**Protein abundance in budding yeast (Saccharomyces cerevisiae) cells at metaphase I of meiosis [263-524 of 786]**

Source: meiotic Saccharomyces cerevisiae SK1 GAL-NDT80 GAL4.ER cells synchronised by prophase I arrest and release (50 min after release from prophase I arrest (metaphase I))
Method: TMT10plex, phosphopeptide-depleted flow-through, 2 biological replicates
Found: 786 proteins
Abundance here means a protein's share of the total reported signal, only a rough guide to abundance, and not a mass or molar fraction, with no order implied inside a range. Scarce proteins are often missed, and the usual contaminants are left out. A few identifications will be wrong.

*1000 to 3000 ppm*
Enoyl-[acyl-carrier-protein] reductase, mitochondrial (ETR1); Rotenone-insensitive NADH-ubiquinone oxidoreductase, mitochondrial (NDI1); Large ribosomal subunit protein eL43B (RPL43B/RPL43A); Small ribosomal subunit protein uS19 (RPS15); Threonine synthase (THR4).

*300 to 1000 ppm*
Aspartate aminotransferase, cytoplasmic (AAT2); Acetyl-CoA carboxylase (ACC1); Phosphoribosylaminoimidazole-succinocarboxamide synthase (ADE1); Adenylosuccinate lyase (ADE13); Phosphoribosylaminoimidazole carboxylase (ADE2); Adenosine kinase (ADO1); Alanine--glyoxylate aminotransferase 1 (AGX1); Alanine--tRNA ligase, mitochondrial (ALA1); Alpha-mannosidase (AMS1); Vacuolar aminopeptidase 1 (APE1); Aminopeptidase 2, mitochondrial (APE2); Aminopeptidase Y (APE3); Sterol O-acyltransferase 2 (ARE2); ADP-ribosylation factor 1 (ARF1); Pentafunctional AROM polypeptide (ARO1); Phospho-2-dehydro-3-deoxyheptonate aldolase, tyrosine-inhibited (ARO4); Ammonia transport outward protein 3 (ATO3); ATP synthase subunit epsilon, mitochondrial (ATP15); ATP synthase subunit delta, mitochondrial (ATP16); ATP synthase subunit J, mitochondrial (ATP18); ATP synthase subunit g, mitochondrial (ATP20); Elongation factor 1-gamma 1 (CAM1); Cell division control protein 10 (CDC10); Cell division control protein 3 (CDC3); Eukaryotic translation initiation factor 4E (CDC33); Clathrin heavy chain (CHC1); Clustered mitochondria protein 1 (CLU1); Cofilin (COF1); Cytochrome c oxidase subunit 12, mitochondrial (COX12).
Cytochrome c oxidase subunit 2 (COX2); Cytochrome c oxidase subunit 5A, mitochondrial (COX5A); Cytochrome c oxidase subunit 6, mitochondrial (COX6); Copper transport protein CTR3 (CTR3); Cell wall protein CWP1 (CWP1); L-lactate dehydrogenase (cytochrome) (CYB2); Cystathionine gamma-lyase (CYS3); Cytochrome c1, heme protein, mitochondrial (CYT1); Dihydroxyacetone kinase 1 (DAK1); m7GpppX diphosphatase (DCS1); ATP-dependent RNA helicase DED1 (DED1); D-lactate dehydrogenase [cytochrome] 1, mitochondrial (DLD1); Meiotic recombination protein DMC1 (DMC1); Dolichol-phosphate mannosyltransferase (DPM1); Nascent polypeptide-associated complex subunit beta-1 (EGD1); Eisosome protein 1 (EIS1); Long-chain-fatty-acid--CoA ligase 4 (FAA4); Iron transport multicopper oxidase FET5 (FET5); FK506-binding protein 1 (FPR1); Eukaryotic translation initiation factor 2 subunit gamma (GCD11); Aminomethyltransferase, mitochondrial (GCV1); Glycine dehydrogenase (decarboxylating), mitochondrial (GCV2); Glycine cleavage system H protein, mitochondrial (GCV3); ATPase GET3 (GET3); Zinc finger protein GIS2 (GIS2); 1,4-alpha-glucan-branching enzyme (GLC3); Glutathione reductase (GLR1); NADPH-dependent aldose reductase GRE3 (GRE3); Glutaredoxin-1 (GRX1).
Glutaredoxin-2 (GRX2); GTP-binding nuclear protein GSP1/CNR1 (GSP1/GSP2); Glycogen [starch] synthase isoform 2 (GSY2/GSY1); GMP synthase [glutamine-hydrolyzing] (GUA1); Guanylate kinase (GUK1); Eukaryotic translation initiation factor 3 subunit J (HCR1); Elongation factor 3B (HEF3); Histone H1 (HHO1); Adenosine 5'-monophosphoramidase HNT1 (HNT1); Aspartate-semialdehyde dehydrogenase (HOM2); Heat shock protein 42 (HSP42); Hexokinase-2 (HXK2); Glutathione peroxidase-like peroxiredoxin HYR1 (HYR1); Mitochondrial 2-methylisocitrate lyase ICL2 (ICL2); Isocitrate dehydrogenase [NADP], mitochondrial (IDP1); mRNA stability protein IGO2 (IGO2); Inosine-5'-monophosphate dehydrogenase 3 (IMD3/IMD1/IMD2); Importin subunit beta-4 (KAP123); Lysine--tRNA ligase, cytoplasmic (KRS1); Cysteine proteinase 1, mitochondrial (LAP3); 2-isopropylmalate synthase (LEU4/LEU9); MICOS complex subunit MIC60 (MIC60); Myosin light chain 1 (MLC1); Protein MMF1, mitochondrial (MMF1); Large ribosomal subunit protein bL12m (MNP1); Protein MRH1 (MRH1/YRO2); Meiotic sister chromatid recombination protein 1 (MSC1); Diphosphomevalonate decarboxylase (MVD1); Non-histone chromosomal protein 6A (NHP6A).
Non-histone chromosomal protein 6B (NHP6B); Serine/arginine (SR)-type shuttling mRNA binding protein NPL3 (NPL3); Nuclear transport factor 2 (NTF2); Dehydrodolichyl diphosphate synthase complex subunit NUS1 (NUS1); Mitochondrial outer membrane protein OM14 (OM14); Protease A inhibitor 3 (PAI3); Pyruvate dehydrogenase E1 component subunit beta, mitochondrial (PDB1); Repressible alkaline phosphatase (PHO8); SRP-independent targeting protein 3 (PHO88); Mannose-6-phosphate isomerase (PMI40); Nicotinamidase (PNC1); 3-ketoacyl-CoA thiolase, peroxisomal (POT1); Acyl-coenzyme A oxidase (POX1); Proteasome subunit beta type-4 (PRE1); Proteasome subunit alpha type-6 (PRE5); Proteasome subunit alpha type-4 (PRE6); Proteasome subunit alpha type-2 (PRE8); Proteasome subunit alpha type-3 (PRE9); Pyrroline-5-carboxylate reductase (PRO3); Protoplast secreted protein 2 (PST2); Nuclear and cytoplasmic polyadenylated RNA-binding protein PUB1 (PUB1); Proteasome subunit alpha type-5 (PUP2); Thiosulfate:glutathione sulfurtransferase (RDL1); Replication factor A protein 1 (RFA1); Respiratory growth induced protein 1 (RGI1); Respiratory growth induced protein 2 (RGI2); Single-stranded DNA-binding protein RIM1, mitochondrial (RIM1); Cytochrome b-c1 complex subunit Rieske, mitochondrial (RIP1); Ribonucleoside-diphosphate reductase small chain 2 (RNR4).
Large ribosomal subunit protein uL13A (RPL16A); Large ribosomal subunit protein eL21A (RPL21A/RPL21B); Large ribosomal subunit protein eL22A (RPL22A/RPL22B); Large ribosomal subunit protein eL24B (RPL24B); Large ribosomal subunit protein eL29 (RPL29); Large ribosomal subunit protein eL30 (RPL30); Large ribosomal subunit protein eL37A (RPL37A/RPL37B); Large ribosomal subunit protein eL39 (RPL39); Ubiquitin-ribosomal protein eL40A fusion protein (RPL40A/RPL40B/UBI4); 26S proteasome regulatory subunit RPN1 (RPN1); 26S proteasome regulatory subunit RPN2 (RPN2); 26S proteasome regulatory subunit RPN5 (RPN5); 26S proteasome regulatory subunit RPN9 (RPN9); Large ribosomal subunit protein P2A (RPP2A); Large ribosomal subunit protein P2B (RPP2B); Small ribosomal subunit protein eS1B (RPS1B); Small ribosomal subunit protein eS21A (RPS21A); Small ribosomal subunit protein eS21B (RPS21B/RPS21A); Small ribosomal subunit protein eS26A (RPS26A); Small ribosomal subunit protein eS26B (RPS26B); Small ribosomal subunit protein uS14A (RPS29A); Small ribosomal subunit protein uS14B (RPS29B); Small ribosomal subunit protein eS30B (RPS30B/RPS30A); 26S proteasome regulatory subunit 6B homolog (RPT3); 26S proteasome regulatory subunit 6A (RPT5); 26S proteasome regulatory subunit 8 homolog (RPT6); S-adenosylmethionine synthase 2 (SAM2); Co-chaperone protein SBA1 (SBA1); Proteasome subunit alpha type-1 (SCL1).
Protein SCP160 (SCP160); SEC14 cytosolic factor (SEC14); Protein transport protein SEC31 (SEC31); Serine--tRNA ligase, cytoplasmic (SES1); Small glutamine-rich tetratricopeptide repeat-containing protein 2 (SGT2); Protein SIS1 (SIS1); Ubiquitin-like protein SMT3 (SMT3); Transcription regulatory protein SNF2 (SNF2); Sporulation-specific protein 2 (SPS2); Heat shock protein SSA3 (SSA3); Protein transport protein SSS1 (SSS1); Ribosome-associated complex subunit SSZ1 (SSZ1); ATP-dependent RNA helicase SUB2 (SUB2); Eukaryotic translation initiation factor 4B (TIF3); Translation machinery-associated protein 10 (TMA10); Translation machinery-associated protein 17 (TMA17); Mitochondrial import receptor subunit TOM70 (TOM70); Thioredoxin reductase 1 (TRR1); Tubulin alpha-1 chain (TUB1); Tubulin beta chain (TUB2); Elongation factor Tu, mitochondrial (TUF1); Multifunctional protein URA2 (URA2); Orotidine 5'-phosphate decarboxylase (URA3); V-type proton ATPase subunit G (VMA10); V-type proton ATPase subunit E (VMA4); V-type proton ATPase subunit a, vacuolar isoform (VPH1); Vacuolar protein sorting-associated protein 1 (VPS1); Vacuolar transporter chaperone complex subunit 4 (VTC4); Protein YGP1 (YGP1).
Uncharacterized protein YGR130C (YGR130C); Citrate/oxoglutarate carrier protein (YHM2); Uncharacterized protein YNL134C (YNL134C); Protein YOP1 (YOP1); UPF0495 protein YPR010C-A (YPR010C-A); Ran-specific GTPase-activating protein 1 (YRB1); Zuotin (ZUO1).

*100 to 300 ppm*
Actin-binding protein (ABP1); Bifunctional purine biosynthesis protein ADE16 (ADE16); Bifunctional purine biosynthetic protein ADE5,7 (ADE57); Phosphoribosylformylglycinamidine synthase (ADE6); Altered inheritance of mitochondria protein 41, mitochondrial (AIM41); Actin-related protein 2/3 complex subunit 5 (ARC15); Argininosuccinate lyase (ARG4); ATP synthase subunit K, mitochondrial (ATP19); T-complex protein 1 subunit epsilon (CCT5); Chitin deacetylase 2 (CDA2); Cell division control protein 12 (CDC12); Leucine--tRNA ligase, cytoplasmic (CDC60); Calmodulin (CMD1); Cytochrome c oxidase copper chaperone (COX17); Peptidyl-prolyl cis-trans isomerase D (CPR5); Cruciform DNA-recognizing protein 1 (CRP1); Peroxisomal catalase A (CTA1); Asparagine--tRNA ligase, cytoplasmic (DED81); Putative glucokinase-2 (EMI2); Galactose-1-phosphate uridylyltransferase (GAL7); Fatty aldehyde dehydrogenase HFD1 (HFD1); Nuclear polyadenylated RNA-binding protein 4 (HRP1); Histone H2B.1 (HTB1); Homoisocitrate dehydrogenase, mitochondrial (LYS12); MICOS complex subunit MIC19 (MIC19).
Non-classical export protein 2 (NCE102); NADPH--cytochrome P450 reductase (NCP1); External NADH-ubiquinone oxidoreductase 1, mitochondrial (NDE1); Polyamine N-acetyltransferase 1 (PAA1); Proliferating cell nuclear antigen (POL30); Probable proteasome subunit alpha type-7 (PRE10); Proteasome subunit beta type-6 (PRE7); Polyol phosphate phosphatase PYP1 (PYP1); GTP-binding protein RHO1 (RHO1); Translation initiation factor RLI1 (RLI1); Ribonucleoside-diphosphate reductase small chain 1 (RNR2); Large ribosomal subunit protein eL42B (RPL42B/RPL42A); Large ribosomal subunit protein eL8B (RPL8B); 26S proteasome regulatory subunit RPN3 (RPN3); 26S proteasome regulatory subunit RPN6 (RPN6); 26S proteasome regulatory subunit RPN7 (RPN7); 26S proteasome subunit RPT4 (RPT4); Regulator of rDNA transcription protein 5 (RRT5); Reduced viability upon starvation protein 167 (RVS167); Fimbrin (SAC6); Small COPII coat GTPase SAR1 (SAR1); Protein transport protein SBH1 (SBH1); Vesicle-associated membrane protein-associated protein SCS2 (SCS2); Succinate dehydrogenase [ubiquinone] cytochrome b small subunit, mitochondrial (SDH4); Protein transport protein SEC13 (SEC13).
Ras-related protein SEC4 (SEC4); Serine hydroxymethyltransferase, mitochondrial (SHM1); Protein SIP18 (SIP18); Stationary phase protein 4 (SPG4); Importin subunit alpha (SRP1); Eukaryotic translation initiation factor 2 subunit alpha (SUI2); Carboxypeptidase Y inhibitor (TFS1); Protein THO1 (THO1); Threonine--tRNA ligase, cytoplasmic (THS1); Mitochondrial import receptor subunit TOM40 (TOM40); Tropomyosin-2 (TPM2); Ubiquitin-activating enzyme E1 1 (UBA1); Ubiquitin carboxyl-terminal hydrolase 6 (UBP6); 4-aminobutyrate aminotransferase (UGA1); Vacuolar transporter chaperone complex subunit 1 (VTC1); Vacuolar transporter chaperone complex subunit 2 (VTC2); Mitochondrial protein import protein MAS5 (YDJ1); Uncharacterized protein YHR202W (YHR202W); NADP-dependent 3-hydroxy acid dehydrogenase (YMR226C); Alpha-ketoglutarate dehydrogenase subunit 4, mitochondrial (YMR31); Uncharacterized protein YNR034W-A (YNR034W-A); Protein PBDC1 homolog (YPL225W); Aldehyde reductase YPR1 (YPR1); Uncharacterized protein YPR148C (YPR148C); ADP-ribose pyrophosphatase (YSA1).
Glucose-6-phosphate 1-dehydrogenase (ZWF1).